## Arabidopsis thaliana WDR12 – Ribosome biogenesis protein WDR12 homolog [Q9LF27]

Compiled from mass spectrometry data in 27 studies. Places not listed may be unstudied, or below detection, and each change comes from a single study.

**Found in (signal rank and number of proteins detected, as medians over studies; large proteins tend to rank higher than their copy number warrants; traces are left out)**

* mature pollen; rank 700 of 3700 (1 study)
* cell suspension culture; rank 2100 of 4800 (1 study)
* cultured cells; rank 2000 of 3500 (3 studies, 1400 to 2400)
* root; rank 2800 of 6600 (5 studies, 1900 to 4900)
* seedling; rank 2900 of 5600 (8 studies, middle half 2100 to 3700)
* shoot; rank 3500 of 5200 (2 studies, 2900 to 4100)
* seed; rank 5300 of 7800 (1 study)

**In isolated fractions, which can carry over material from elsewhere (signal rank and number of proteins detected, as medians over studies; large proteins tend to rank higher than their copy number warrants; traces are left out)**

* inflorescence, nuclei-enriched extract; rank 620 of 3200 (1 study)
* root, plasma membrane; rank 870 of 4800 (1 study)
* cultured cells, clathrin-coated vesicles; rank 770 of 3400 (1 study)
* cell suspension culture, soluble fraction; rank 1200 of 6000 (1 study)

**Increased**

* phosphate vs phosphate-starved — Arabidopsis thaliana suspension cell cultures — 2.3-fold (n=4)
* phosphite vs phosphate-starved — Arabidopsis thaliana suspension cell cultures — 1.9-fold (n=4)
* ciaf1-1 mutant vs wild type Col-0 — leaves of mature rosette of Arabidopsis thaliana — 1.3-fold (n=2)
* imbibed (48 h) vs after-ripened seeds, monosomal fraction — seeds of Arabidopsis thaliana accession Col-0 — 5.4-fold (n=3)
* imbibed (48 h) vs freshly harvested seeds, polysomal fraction — seeds of Arabidopsis thaliana accession Col-0 — 3.9-fold (n=3)

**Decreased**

* Cvi-0 vs Col-0, imbibed seeds, monosomal fraction — seeds of Arabidopsis thaliana accession Cvi-0 vs seeds of Arabidopsis thaliana accession Col-0 — 28-fold (n=3)
* Cvi-0 vs Col-0, imbibed seeds, polysomal fraction — seeds of Arabidopsis thaliana accession Cvi-0 vs seeds of Arabidopsis thaliana accession Col-0 — 2.6-fold (n=3)
* light-grown vs dark-grown — Arabidopsis thaliana cell suspension cultures — 1.8-fold (n=4)
* carbon starvation vs control with carbon, in atg5 knockout — Arabidopsis thaliana plants — 2.1-fold (n=4)
* carbon starvation vs control with carbon, in atg7 knockout — Arabidopsis thaliana plants — 2.2-fold (n=4)
* carbon starvation vs control with carbon, in atg8 nine-gene mutant — Arabidopsis thaliana plants — 2.7-fold (n=4)

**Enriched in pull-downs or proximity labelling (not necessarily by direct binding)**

* SPL-GFP anti-GFP pull-down vs input — anti-GFP pull-downs from nuclear extracts of induced inflorescences of Arabidopsis thaliana pSPL:SPL-GFP pAP1:AP1-GR ap1 cal plants at 9 days after induction vs nuclear extracts of induced inflorescences of Arabidopsis thaliana pSPL:SPL-GFP pAP1:AP1-GR ap1 cal plants at 9 days after induction — 10-fold (n=4)
* TurboID-ROP6 pull-down vs TurboID-YFP alone, both IAA-treated — streptavidin pull-downs from 7-day-old Arabidopsis thaliana seedlings expressing TurboID-Venus-ROP6 vs streptavidin pull-downs from 7-day-old Arabidopsis thaliana seedlings expressing TurboID-YFP — 7.8-fold (n=3)